# Drosophila melanogaster SelT, Thioredoxin reductase-like selenoprotein T homolog CG3887

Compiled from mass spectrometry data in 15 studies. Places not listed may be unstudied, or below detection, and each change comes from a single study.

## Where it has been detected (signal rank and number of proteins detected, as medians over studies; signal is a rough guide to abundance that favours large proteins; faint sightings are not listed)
- testis	rank 1400 of 5700 (1 study)
- prepupa	rank 1600 of 6900 (1 study)
- embryo	rank 850 of 1600 (1 study)
- S2R+ cells	rank 1400 of 4200 (1 study)
- whole body	rank 2000 of 4900 (2 studies, 1700 to 2300)
- flight muscle	rank 1300 of 2200 (1 study)
- larva	rank 2100 of 5100 (2 studies, 1800 to 2300)
- head	rank 2400 of 5300 (3 studies, 2200 to 3100)
- midgut	rank 1700 of 2400 (1 study)

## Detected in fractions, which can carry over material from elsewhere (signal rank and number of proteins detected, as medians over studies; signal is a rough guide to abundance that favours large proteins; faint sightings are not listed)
- L2-4 cells, membranes	rank 420 of 3900 (1 study)
- S2 cells, lipid droplets	rank 450 of 4100 (1 study)
- L2-4 cells, final pellet	rank 510 of 3300 (1 study)
- L2-4 cells, soluble nuclear extract	rank 670 of 3800 (1 study)

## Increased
- salm knockdown vs wild type — indirect flight muscles of adult Drosophila melanogaster — 1.9-fold (n=2)

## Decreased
- P. entomophila infection (16 h) vs uninfected — dissected guts of adult female Drosophila melanogaster — 1.7-fold (n=5)
- Fl(2)d knockdown vs lacZ control knockdown — Drosophila S2R+ cells — 1.6-fold (n=4)

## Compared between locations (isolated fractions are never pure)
- jump muscle vs flight muscle — Drosophila melanogaster — 2.1-fold higher (n=2)